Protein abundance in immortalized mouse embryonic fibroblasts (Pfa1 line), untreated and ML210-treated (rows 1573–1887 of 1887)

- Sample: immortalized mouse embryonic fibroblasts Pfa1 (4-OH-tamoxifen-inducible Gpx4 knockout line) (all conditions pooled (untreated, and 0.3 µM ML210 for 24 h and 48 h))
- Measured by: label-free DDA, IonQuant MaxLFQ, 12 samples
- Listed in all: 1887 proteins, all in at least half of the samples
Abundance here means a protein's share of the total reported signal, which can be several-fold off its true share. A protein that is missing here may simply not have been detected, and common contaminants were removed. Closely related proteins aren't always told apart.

rank	gene_name	accession	protein	amount (ppm)	found_in
1573	Plrg1	Q922V4	Pleiotropic regulator 1	63	10/12
1574	Vrk1	Q80X41	Serine/threonine-protein kinase VRK1	63	7/12
1575	Stk24	Q99KH8	Serine/threonine-protein kinase 24	63	12/12
1576	Kif23	E9Q5G3	Kinesin-like protein KIF23	63	10/12
1577	Sec23a	Q01405	Protein transport protein Sec23A	63	11/12
1578	Mrpl44	Q9CY73	Large ribosomal subunit protein mL44	63	8/12
1579	Ints3	Q7TPD0	Integrator complex subunit 3	63	12/12
1580	Bak1	O08734	Bcl-2 homologous antagonist/killer	62	9/12
1581	Stam2	O88811	Signal transducing adapter molecule 2	62	9/12
1582	Ik	Q9Z1M8	Protein Red	62	11/12
1583	Myo1b	P46735	Unconventional myosin-Ib	62	9/12
1584	LRWD1	Q8BUI3	Leucine-rich repeat and WD repeat-containing protein 1	62	11/12
1585	Dync1i2	O88487	Cytoplasmic dynein 1 intermediate chain 2	62	9/12
1586	Idh1	O88844	Isocitrate dehydrogenase [NADP] cytoplasmic	62	9/12
1587	Nup43	P59235	Nucleoporin Nup43	61	11/12
1588	Rad50	P70388	DNA repair protein RAD50	61	8/12
1589	Ubxn7	Q6P5G6	UBX domain-containing protein 7	61	7/12
1590	Mpst	Q99J99	3-mercaptopyruvate sulfurtransferase	61	11/12
1591	Pdhx	Q8BKZ9	Pyruvate dehydrogenase protein X component, mitochondrial	61	10/12
1592	Eno3	P21550	Beta-enolase	61	8/12
1593	Emc7	Q9EP72	Endoplasmic reticulum membrane protein complex subunit 7	61	7/12
1594	Fkbp5	Q64378	Peptidyl-prolyl cis-trans isomerase FKBP5	61	8/12
1595	Lamb1	P02469	Laminin subunit beta-1	61	8/12
1596	Oxsr1	Q6P9R2	Serine/threonine-protein kinase OSR1	60	11/12
1597	Kif15	Q6P9L6	Kinesin-like protein KIF15	60	7/12
1598	Acadvl	P50544	Very long-chain specific acyl-CoA dehydrogenase, mitochondrial	60	12/12
1599	Ppp1r7	Q3UM45	Protein phosphatase 1 regulatory subunit 7	60	11/12
1600	Larp7	Q05CL8	La-related protein 7	60	9/12
1601	Sri	Q6P069	Sorcin	60	9/12
1602	Smu1	Q3UKJ7	WD40 repeat-containing protein SMU1	59	8/12
1603	Ifi211	P0DOV1	Interferon-activable protein 211	59	9/12
1604	Atl2	Q6PA06	Atlastin-2	59	9/12
1605	Ogt	Q8CGY8	UDP-N-acetylglucosamine--peptide N-acetylglucosaminyltransferase 110 kDa subunit	59	9/12
1606	Nploc4	P60670	Nuclear protein localization protein 4 homolog	59	9/12
1607	Utp15	Q8C7V3	U3 small nucleolar RNA-associated protein 15 homolog	59	12/12
1608	Cpsf3	Q9QXK7	Cleavage and polyadenylation specificity factor subunit 3	59	11/12
1609	Akr1b8	P45377	Aldose reductase-related protein 2	58	12/12
1610	Hdac2	P70288	Histone deacetylase 2	58	11/12
1611	Tsn	Q62348	Translin	58	10/12
1612	Gnpnat1	Q9JK38	Glucosamine 6-phosphate N-acetyltransferase	58	12/12
1613	Plxnb2	B2RXS4	Plexin-B2	58	9/12
1614	Dimt1	Q9D0D4	Dimethyladenosine transferase	58	11/12
1615	Trim47	Q8C0E3	E3 ubiquitin-protein ligase TRIM47	58	8/12
1616	Asah1	Q9WV54	Acid ceramidase	58	12/12
1617	Ilk	O55222	Scaffold protein ILK	58	6/12
1618	Usp10	P52479	Ubiquitin carboxyl-terminal hydrolase 10	58	7/12
1619	Micos13	Q8R404	MICOS complex subunit MIC13	58	11/12
1620	Tbca	P48428	Tubulin-specific chaperone A	57	9/12
1621	Gaa	P70699	Lysosomal alpha-glucosidase	57	11/12
1622	Rbm17	Q8JZX4	Splicing factor 45	57	10/12
1623	Spart	Q8R1X6	Spartin	57	12/12
1624	Top2b	Q64511	DNA topoisomerase 2-beta	57	11/12
1625	Apbb1ip	Q8R5A3	Amyloid beta A4 precursor protein-binding family B member 1-interacting protein	57	12/12
1626	Dis3	Q9CSH3	Exosome complex exonuclease RRP44	57	9/12
1627	Trip13	Q3UA06	Pachytene checkpoint protein 2 homolog	56	10/12
1628	Ctbp2	P56546	C-terminal-binding protein 2	56	9/12
1629	Ctsl	P06797	Procathepsin L	56	8/12
1630	Nampt	Q99KQ4	Nicotinamide phosphoribosyltransferase	56	6/12
1631	Cep170	Q6A065	Centrosomal protein of 170 kDa	56	7/12
1632	Supt6h	Q62383	Transcription elongation factor SPT6	56	10/12
1633	Emc1	Q8C7X2	ER membrane protein complex subunit 1	56	9/12
1634	Pfkp	Q9WUA3	ATP-dependent 6-phosphofructokinase, platelet type	56	11/12
1635	Gtf2f1	Q3THK3	General transcription factor IIF subunit 1	55	11/12
1636	Arl1	P61211	ADP-ribosylation factor-like protein 1	55	12/12
1637	Asph	Q8BSY0	Aspartyl/asparaginyl beta-hydroxylase	55	8/12
1638	Gigyf2	Q6Y7W8	GRB10-interacting GYF protein 2	55	12/12
1639	Efhd2	Q9D8Y0	EF-hand domain-containing protein D2	55	10/12
1640	Ppih	Q9D868	Peptidyl-prolyl cis-trans isomerase H	55	10/12
1641	Ube3a	O08759	Ubiquitin-protein ligase E3A	55	8/12
1642	Rhot1	Q8BG51	Mitochondrial Rho GTPase 1	54	6/12
1643	Nop9	Q8BMC4	Nucleolar protein 9	54	7/12
1644	Spcs3	Q6ZWQ7	Signal peptidase complex subunit 3	54	9/12
1645	Chchd6	Q91VN4	MICOS complex subunit Mic25	54	9/12
1646	Ephx1	Q9D379	Epoxide hydrolase 1	54	6/12
1647	Nucks1	Q80XU3	Nuclear ubiquitous casein and cyclin-dependent kinase substrate 1	54	7/12
1648	Acsl5	Q8JZR0	Long-chain-fatty-acid--CoA ligase 5	53	7/12
1649	Polr2h	Q923G2	DNA-directed RNA polymerases I, II, and III subunit RPABC3	53	12/12
1650	Mrpl19	Q9D338	Large ribosomal subunit protein bL19m	53	6/12
1651	Uba52	P62984	Ubiquitin-ribosomal protein eL40 fusion protein	53	12/12
1652	Polr2a	P08775	DNA-directed RNA polymerase II subunit RPB1	53	6/12
1653	Pcmt1	P23506	Protein-L-isoaspartate(D-aspartate) O-methyltransferase	53	6/12
1654	Prpf4	Q9DAW6	U4/U6 small nuclear ribonucleoprotein Prp4	53	10/12
1655	Ppa2	Q91VM9	Inorganic pyrophosphatase 2, mitochondrial	53	8/12
1656	Mrps31	Q61733	Small ribosomal subunit protein mS31	53	10/12
1657	Ankrd17	Q99NH0	Ankyrin repeat domain-containing protein 17	52	8/12
1658	Ndufs1	Q91VD9	NADH-ubiquinone oxidoreductase 75 kDa subunit, mitochondrial	52	12/12
1659	Akr1b1	P45376	Aldo-keto reductase family 1 member B1	52	8/12
1660	Nvl	Q9DBY8	Nuclear valosin-containing protein-like	52	11/12
1661	Cpsf7	Q8BTV2	Cleavage and polyadenylation specificity factor subunit 7	51	12/12
1662	Tns3	Q5SSZ5	Tensin-3	51	9/12
1663	Man2a1	P27046	Alpha-mannosidase 2	51	11/12
1664	Rala	P63321	Ras-related protein Ral-A	51	8/12
1665	Tacc1	Q6Y685	Transforming acidic coiled-coil-containing protein 1	51	8/12
1666	Rhog	P84096	Rho-related GTP-binding protein RhoG	51	8/12
1667	Specc1	Q5SXY1	Cytospin-B	51	6/12
1668	Heatr5a	Q5PRF0	HEAT repeat-containing protein 5A	51	8/12
1669	Ppme1	Q8BVQ5	Protein phosphatase methylesterase 1	51	6/12
1670	Atp6ap1	Q9R1Q9	V-type proton ATPase subunit S1	51	11/12
1671	Uba6	Q8C7R4	Ubiquitin-like modifier-activating enzyme 6	51	10/12
1672	Mcmbp	Q8R3C0	Mini-chromosome maintenance complex-binding protein	50	12/12
1673	Mrpl46	Q9EQI8	Large ribosomal subunit protein mL46	50	12/12
1674	Exosc10	P56960	Exosome complex component 10	50	8/12
1675	Msi2	Q920Q6	RNA-binding protein Musashi homolog 2	50	6/12
1676	Cggbp1	Q8BHG9	CGG triplet repeat-binding protein 1	50	7/12
1677	Got1	P05201	Aspartate aminotransferase, cytoplasmic	50	10/12
1678	Myg1	Q9JK81	MYG1 exonuclease	50	8/12
1679	Noc3l	Q8VI84	Nucleolar complex protein 3 homolog	50	12/12
1680	Ddx54	Q8K4L0	ATP-dependent RNA helicase DDX54	50	11/12
1681	Nol10	Q5RJG1	Nucleolar protein 10	50	8/12
1682	Ap2a1	P17426	AP-2 complex subunit alpha-1	50	9/12
1683	Fth1	P09528	Ferritin heavy chain	50	8/12
1684	Mnat1	P51949	CDK-activating kinase assembly factor MAT1	49	11/12
1685	Dhx36	Q8VHK9	ATP-dependent DNA/RNA helicase DHX36	49	11/12
1686	Nherf1	P70441	Na(+)/H(+) exchange regulatory cofactor NHE-RF1	49	8/12
1687	Snrnp40	Q6PE01	U5 small nuclear ribonucleoprotein 40 kDa protein	49	9/12
1688	Ddx52	Q8K301	Probable ATP-dependent RNA helicase DDX52	49	10/12
1689	Tpm2	P58774	Tropomyosin beta chain	49	8/12
1690	Clasp1	Q80TV8	CLIP-associating protein 1	49	11/12
1691	Grn	P28798	Progranulin	48	10/12
1692	Aaas	P58742	Aladin	48	8/12
1693	Ndufa6	Q9CQZ5	NADH dehydrogenase [ubiquinone] 1 alpha subcomplex subunit 6	48	7/12
1694	Tapbp	Q9R233	Tapasin	48	12/12
1695	Cpsf1	Q9EPU4	Cleavage and polyadenylation specificity factor subunit 1	48	11/12
1696	Ptges2	Q8BWM0	Prostaglandin E synthase 2	48	12/12
1697	Dnaja3	Q99M87	DnaJ homolog subfamily A member 3, mitochondrial	47	11/12
1698	Kif11	Q6P9P6	Kinesin-like protein KIF11	47	10/12
1699	Sephs1	Q8BH69	Selenide, water dikinase 1	47	7/12
1700	Ctsz	Q9WUU7	Cathepsin Z	47	8/12
1701	Glo1	Q9CPU0	Lactoylglutathione lyase	47	8/12
1702	Tecr	Q9CY27	Very-long-chain enoyl-CoA reductase	47	11/12
1703	Ykt6	Q9CQW1	Synaptobrevin homolog YKT6	47	8/12
1704	Mapre2	Q8R001	Microtubule-associated protein RP/EB family member 2	46	11/12
1705	Mre11	Q61216	Double-strand break repair protein MRE11	46	11/12
1706	Rwdd1	Q9CQK7	RWD domain-containing protein 1	46	8/12
1707	Gcat	O88986	2-amino-3-ketobutyrate coenzyme A ligase, mitochondrial	46	8/12
1708	Tyms	P07607	Thymidylate synthase	46	9/12
1709	Cdc73	Q8JZM7	Parafibromin	45	8/12
1710	Itga3	Q62470	Integrin alpha-3	45	7/12
1711	Tsen34	Q8BMZ5	tRNA-splicing endonuclease subunit Sen34	45	7/12
1712	Mrps5	Q99N87	Small ribosomal subunit protein uS5m	45	6/12
1713	Ankfy1	Q810B6	Rabankyrin-5	45	6/12
1714	Npc2	Q9Z0J0	NPC intracellular cholesterol transporter 2	44	6/12
1715	Basp1	Q91XV3	Brain acid soluble protein 1	44	8/12
1716	Esyt1	Q3U7R1	Extended synaptotagmin-1	44	12/12
1717	Tubg1	P83887	Tubulin gamma-1 chain	44	8/12
1718	Cbfb	Q08024	Core-binding factor subunit beta	44	8/12
1719	Tpd52	Q62393	Tumor protein D52	44	8/12
1720	Psmg2	Q9EST4	Proteasome assembly chaperone 2	43	6/12
1721	Ubr4	A2AN08	E3 ubiquitin-protein ligase UBR4	43	11/12
1722	Dync1li2	Q6PDL0	Cytoplasmic dynein 1 light intermediate chain 2	43	10/12
1723	Pbk	Q9JJ78	Lymphokine-activated killer T-cell-originated protein kinase	43	8/12
1724	Eif2b4	Q61749	Translation initiation factor eIF2B subunit delta	43	8/12
1725	Cul1	Q9WTX6	Cullin-1	43	7/12
1726	Eif4e2	Q8BMB3	Eukaryotic translation initiation factor 4E type 2	43	8/12
1727	Emb	P21995	Embigin	43	8/12
1728	Dnpep	Q9Z2W0	Aspartyl aminopeptidase	43	9/12
1729	Map7d1	A2AJI0	MAP7 domain-containing protein 1	42	8/12
1730	Scfd1	Q8BRF7	Sec1 family domain-containing protein 1	42	8/12
1731	Sub1	P11031	Activated RNA polymerase II transcriptional coactivator p15	42	11/12
1732	Ndufa13	Q9ERS2	NADH dehydrogenase [ubiquinone] 1 alpha subcomplex subunit 13	42	8/12
1733	Rnpep	Q8VCT3	Aminopeptidase B	42	8/12
1734	Hectd1	Q69ZR2	E3 ubiquitin-protein ligase HECTD1	42	9/12
1735	Selenof	Q9ERR7	Selenoprotein F	42	10/12
1736	Ube2o	Q6ZPJ3	(E3-independent) E2 ubiquitin-conjugating enzyme UBE2O	41	6/12
1737	Hibch	Q8QZS1	3-hydroxyisobutyryl-CoA hydrolase, mitochondrial	41	7/12
1738	Dynll2	Q9D0M5	Dynein light chain 2, cytoplasmic	41	6/12
1739	Mff	Q6PCP5	Mitochondrial fission factor	41	8/12
1740	Mad2l1	Q9Z1B5	Mitotic spindle assembly checkpoint protein MAD2A	41	8/12
1741	Prim1	P20664	DNA primase small subunit	41	7/12
1742	Polr2b	Q8CFI7	DNA-directed RNA polymerase II subunit RPB2	41	7/12
1743	Actr1b	Q8R5C5	Beta-centractin	40	7/12
1744	Mrpl38	Q8K2M0	Large ribosomal subunit protein mL38	40	6/12
1745	Ap3d1	O54774	AP-3 complex subunit delta-1	40	8/12
1746	Gstm5	P48774	Glutathione S-transferase Mu 5	40	7/12
1747	Exosc7	Q9D0M0	Exosome complex exonuclease RRP42	40	9/12
1748	Polr1a	O35134	DNA-directed RNA polymerase I subunit RPA1	40	8/12
1749	Lims1	Q99JW4	LIM and senescent cell antigen-like-containing domain protein 1	40	6/12
1750	Lsm3	P62311	U6 snRNA-associated Sm-like protein LSm3	40	6/12
1751	Slc38a2	Q8CFE6	Sodium-coupled neutral amino acid symporter 2	40	6/12
1752	Slc6a6	O35316	Sodium- and chloride-dependent taurine transporter	40	8/12
1753	Exosc6	Q8BTW3	Exosome complex component MTR3	40	8/12
1754	Sra1	Q80VJ2	Steroid receptor RNA activator 1	40	6/12
1755	Nrbp1	Q99J45	Nuclear receptor-binding protein	39	8/12
1756	Tamm41	Q3TUH1	Phosphatidate cytidylyltransferase, mitochondrial	39	7/12
1757	Ccdc43	Q9CR29	Coiled-coil domain-containing protein 43	39	10/12
1758	Celf1	P28659	CUGBP Elav-like family member 1	39	6/12
1759	Ythdf3	Q8BYK6	YTH domain-containing family protein 3	39	10/12
1760	Lsg1	Q3UM18	Large subunit GTPase 1 homolog	39	7/12
1761	Ppp3ca	P63328	Protein phosphatase 3 catalytic subunit alpha	39	9/12
1762	Wdr77	Q99J09	Methylosome protein WDR77	39	7/12
1763	Lpcat1	Q3TFD2	Lysophosphatidylcholine acyltransferase 1	39	10/12
1764	Mms19	Q9D071	MMS19 nucleotide excision repair protein homolog	39	11/12
1765	Cdk2	P97377	Cyclin-dependent kinase 2	39	6/12
1766	Git1	Q68FF6	ARF GTPase-activating protein GIT1	39	8/12
1767	Exosc5	Q9CRA8	Exosome complex component RRP46	39	8/12
1768	Srp14	P16254	Signal recognition particle 14 kDa protein	39	6/12
1769	Slc12a9	Q99MR3	Solute carrier family 12 member 9	38	9/12
1770	Ifrd1	P19182	Interferon-related developmental regulator 1	38	8/12
1771	Cul5	Q9D5V5	Cullin-5	38	6/12
1772	Vps52	Q8C754	Vacuolar protein sorting-associated protein 52 homolog	38	6/12
1773	Crnkl1	P63154	Crooked neck-like protein 1	38	9/12
1774	Tmem11	Q8BK08	Transmembrane protein 11, mitochondrial	38	6/12
1775	Ndufb1	P0DN34	NADH dehydrogenase [ubiquinone] 1 beta subcomplex subunit 1	38	7/12
1776	Ociad1	Q9CRD0	OCIA domain-containing protein 1	37	10/12
1777	Pak1ip1	Q9DCE5	p21-activated protein kinase-interacting protein 1	37	8/12
1778	Mettl1	Q9Z120	tRNA (guanine-N(7)-)-methyltransferase	37	7/12
1779	Fam98b	Q80VD1	Protein FAM98B	37	8/12
1780	Ddx49	Q4FZF3	Probable ATP-dependent RNA helicase DDX49	37	12/12
1781	Nop53	Q8BK35	Ribosome biogenesis protein NOP53	37	10/12
1782	Ipo11	Q8K2V6	Importin-11	37	11/12
1783	Mvp	Q9EQK5	Major vault protein	37	8/12
1784	Pebp1	P70296	Phosphatidylethanolamine-binding protein 1	36	6/12
1785	Surf6	P70279	Surfeit locus protein 6	36	8/12
1786	Polr1g	Q76KJ5	DNA-directed RNA polymerase I subunit RPA34	36	7/12
1787	Kpna1	Q60960	Importin subunit alpha-5	35	12/12
1788	Trmt1	Q3TX08	tRNA (guanine(26)-N(2))-dimethyltransferase	35	6/12
1789	Srek1	Q8BZX4	Splicing regulatory glutamine/lysine-rich protein 1	35	6/12
1790	Cndp2	Q9D1A2	Cytosolic non-specific dipeptidase	35	6/12
1791	Aqr	Q8CFQ3	RNA helicase aquarius	34	6/12
1792	Agfg1	Q8K2K6	Arf-GAP domain and FG repeat-containing protein 1	34	7/12
1793	Igbp1	Q61249	Immunoglobulin-binding protein 1	34	8/12
1794	Tjp1	P39447	Tight junction protein 1	34	6/12
1795	Nckap1	P28660	Nck-associated protein 1	33	7/12
1796	Sqle	P52019	Squalene monooxygenase	33	7/12
1797	Exosc8	Q9D753	Exosome complex component RRP43	33	6/12
1798	Pnpt1	Q8K1R3	Polyribonucleotide nucleotidyltransferase 1, mitochondrial	32	6/12
1799	Kctd5	Q8VC57	BTB/POZ domain-containing protein KCTD5	32	12/12
1800	Slc1a4	O35874	Neutral amino acid transporter A	32	6/12
1801	Arf5	P84084	ADP-ribosylation factor 5	32	6/12
1802	Ermp1	Q3UVK0	Endoplasmic reticulum metallopeptidase 1	32	7/12
1803	Agfg2	Q80WC7	Arf-GAP domain and FG repeat-containing protein 2	32	7/12
1804	Mrpl40	Q9Z2Q5	Large ribosomal subunit protein mL40	31	8/12
1805	Ecd	Q9CS74	Protein ecdysoneless homolog	31	9/12
1806	Jmjd6	Q9ERI5	Bifunctional arginine demethylase and lysyl-hydroxylase JMJD6	31	7/12
1807	Mrpl28	Q9D1B9	Large ribosomal subunit protein bL28m	31	6/12
1808	Mrps7	Q80X85	Small ribosomal subunit protein uS7m	31	6/12
1809	Mmut	P16332	Methylmalonyl-CoA mutase, mitochondrial	31	7/12
1810	Ugt1a6	Q64435	UDP-glucuronosyltransferase 1A6	31	8/12
1811	Trmt1l	A2RSY6	tRNA (guanine(27)-N(2))-dimethyltransferase	31	7/12
1812	Saal1	Q9D2C2	Protein SAAL1	30	12/12
1813	Fhl2	O70433	Four and a half LIM domains protein 2	30	7/12
1814	Pgls	Q9CQ60	6-phosphogluconolactonase	30	6/12
1815	Oga	Q9EQQ9	Protein O-GlcNAcase	30	6/12
1816	Blvrb	Q923D2	Flavin reductase (NADPH)	30	6/12
1817	Thbs1	P35441	Thrombospondin-1	30	6/12
1818	Ltn1	Q6A009	E3 ubiquitin-protein ligase listerin	30	8/12
1819	Rcn3	Q8BH97	Reticulocalbin-3	30	6/12
1820	Smndc1	Q8BGT7	Survival of motor neuron-related-splicing factor 30	29	6/12
1821	Sfxn3	Q91V61	Sideroflexin-3	29	8/12
1822	Mov10	P23249	Putative helicase MOV-10	29	7/12
1823	Purb	O35295	Transcriptional regulator protein Pur-beta	29	7/12
1824	Prkaca	P05132	cAMP-dependent protein kinase catalytic subunit alpha	29	6/12
1825	Lsm6	P62313	U6 snRNA-associated Sm-like protein LSm6	29	7/12
1826	Plod1	Q9R0E2	Procollagen-lysine,2-oxoglutarate 5-dioxygenase 1	29	7/12
1827	Irf2bp2	E9Q1P8	Interferon regulatory factor 2-binding protein 2	28	7/12
1828	Nup54	Q8BTS4	Nuclear pore complex protein Nup54	28	6/12
1829	Cstf1	Q99LC2	Cleavage stimulation factor subunit 1	27	6/12
1830	Srpra	Q9DBG7	Signal recognition particle receptor subunit alpha	27	6/12
1831	Atl3	Q91YH5	Atlastin-3	27	7/12
1832	Golph3	Q9CRA5	Golgi phosphoprotein 3	27	9/12
1833	Xrcc6	P23475	X-ray repair cross-complementing protein 6	27	6/12
1834	Ccar2	Q8VDP4	Cell cycle and apoptosis regulator protein 2	27	6/12
1835	Lpp	Q8BFW7	Lipoma-preferred partner homolog	26	6/12
1836	Eea1	Q8BL66	Early endosome antigen 1	26	6/12
1837	Afg3l2	Q8JZQ2	Mitochondrial inner membrane m-AAA protease component AFG3L2	26	7/12
1838	Rai14	Q9EP71	Ankycorbin	26	6/12
1839	Dap	Q91XC8	Death-associated protein 1	25	8/12
1840	Psme4	Q5SSW2	Proteasome activator complex subunit 4	25	7/12
1841	Pex5	O09012	Peroxisomal targeting signal 1 receptor	25	7/12
1842	Cul7	Q8VE73	Cullin-7	25	7/12
1843	Gtf2e1	Q9D0D5	General transcription factor IIE subunit 1	25	6/12
1844	Eps15l1	Q60902	Epidermal growth factor receptor substrate 15-like 1	24	6/12
1845	Fnta	Q61239	Protein farnesyltransferase/geranylgeranyltransferase type-1 subunit alpha	24	9/12
1846	Znf622	Q91VY9	Cytoplasmic 60S subunit biogenesis factor ZNF622	24	6/12
1847	Eif2b1	Q99LC8	Translation initiation factor eIF2B subunit alpha	24	6/12
1848	Diaph1	O08808	Protein diaphanous homolog 1	24	6/12
1849	Gatad2a	Q8CHY6	Transcriptional repressor p66 alpha	24	7/12
1850	Rps6ka3	P18654	Ribosomal protein S6 kinase alpha-3	23	6/12
1851	Fxr2	Q9WVR4	RNA-binding protein FXR2	23	7/12
1852	Dock7	Q8R1A4	Dedicator of cytokinesis protein 7	23	6/12
1853	Ehd4	Q9EQP2	EH domain-containing protein 4	23	6/12
1854	Abcc1	O35379	Multidrug resistance-associated protein 1	22	6/12
1855	Armc6	Q8BNU0	Armadillo repeat-containing protein 6	22	6/12
1856	Lsm2	O35900	U6 snRNA-associated Sm-like protein LSm2	22	6/12
1857	Prkag1	O54950	5'-AMP-activated protein kinase subunit gamma-1	22	10/12
1858	Mkln1	O89050	Muskelin	22	6/12
1859	Nae1	Q8VBW6	NEDD8-activating enzyme E1 regulatory subunit	22	6/12
1860	Elp3	Q9CZX0	Elongator complex protein 3	22	6/12
1861	Chmp5	Q9D7S9	Charged multivesicular body protein 5	22	6/12
1862	Usp36	B1AQJ2	Ubiquitin carboxyl-terminal hydrolase 36	21	8/12
1863	Abcf3	Q8K268	ATP-binding cassette sub-family F member 3	21	6/12
1864	Rin1	Q921Q7	Ras and Rab interactor 1	21	9/12
1865	Nceh1	Q8BLF1	Neutral cholesterol ester hydrolase 1	21	7/12
1866	Trio	Q0KL02	Triple functional domain protein	21	7/12
1867	Tpx2	A2APB8	Targeting protein for Xklp2	21	6/12
1868	Atp2b1	G5E829	Plasma membrane calcium-transporting ATPase 1	20	6/12
1869	Pura	P42669	Transcriptional activator protein Pur-alpha	20	6/12
1870	Hmgn1	P18608	Non-histone chromosomal protein HMG-14	19	6/12
1871	Inf2	Q0GNC1	Inverted formin-2	19	7/12
1872	Ctcf	Q61164	Transcriptional repressor CTCF	19	10/12
1873	Gga2	Q6P5E6	ADP-ribosylation factor-binding protein GGA2	19	7/12
1874	Pus7	Q91VU7	Pseudouridylate synthase 7 homolog	19	6/12
1875	Dcun1d5	Q9CXV9	DCN1-like protein 5	17	6/12
1876	Map2k3	O09110	Dual specificity mitogen-activated protein kinase kinase 3	17	6/12
1877	Actr10	Q9QZB7	Actin-related protein 10	16	9/12
1878	Fam136a	Q9CR98	Protein FAM136A	15	6/12
1879	Chrac1	Q9JKP8	Chromatin accessibility complex protein 1	15	6/12
1880	Nsun5	Q8K4F6	28S rRNA (cytosine-C(5))-methyltransferase	14	6/12
1881	Polr1b	P70700	DNA-directed RNA polymerase I subunit RPA2	14	6/12
1882	Ints1	Q6P4S8	Integrator complex subunit 1	13	6/12
1883	Cops7b	Q8BV13	COP9 signalosome complex subunit 7b	10	6/12
1884	Tia1	P52912	Cytotoxic granule associated RNA binding protein TIA1	10	7/12
1885	Golim4	Q8BXA1	Golgi integral membrane protein 4	7.4	6/12
1886	Med21	Q9CQ39	Mediator of RNA polymerase II transcription subunit 21	7.3	6/12
1887	Skic8	Q9ERF3	Superkiller complex protein 8	7.2	6/12